## H16_B0060 (Conserved hypothetical membrane protein), Cupriavidus necator

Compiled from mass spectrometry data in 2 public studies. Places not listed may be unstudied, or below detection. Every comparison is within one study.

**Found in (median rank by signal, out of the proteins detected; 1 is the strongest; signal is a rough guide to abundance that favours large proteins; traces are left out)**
cultured cells | #1900 of 4100 (1 study)

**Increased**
Cupriavidus necator H16 strain 2071 autotrophic cultures | 5% CO2 vs 0.05% CO2 | 18× (n=3)

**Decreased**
Cupriavidus necator H16 cells from substrate-limited chemostats | dilution rate 0.25 per h vs 0.05 per h, both fructose-limited | 6.4× (n=4)